## PA14_57570 (Ubiquinol-cytochrome c reductase iron-sulfur subunit), Pseudomonas aeruginosa [A0A0H2ZGP4]

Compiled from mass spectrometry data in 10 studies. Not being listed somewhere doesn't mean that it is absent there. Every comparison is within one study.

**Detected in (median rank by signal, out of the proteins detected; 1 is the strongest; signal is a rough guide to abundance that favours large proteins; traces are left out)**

• cultured cells	rank 250 of 2500 (8 studies, middle half 190 to 450)
• pellicle biofilm	rank 330 of 1800 (1 study)

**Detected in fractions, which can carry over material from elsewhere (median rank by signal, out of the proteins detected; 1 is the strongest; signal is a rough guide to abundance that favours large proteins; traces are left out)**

• cultured cells, outer membrane	rank 77 of 490 (1 study)

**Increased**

• Pseudomonas aeruginosa PA14 cultures | SsoPox W263I lactonase vs inactive SsoPox 5A8 | 1.9x (n=4)
• Pseudomonas aeruginosa PA14 cultures | GcL lactonase vs inactive SsoPox 5A8 | 1.6x (n=4)
• Pseudomonas aeruginosa PA14 cultures | SsoPox W263I plus GcL lactonases vs inactive SsoPox 5A8 | 2.2x (n=4)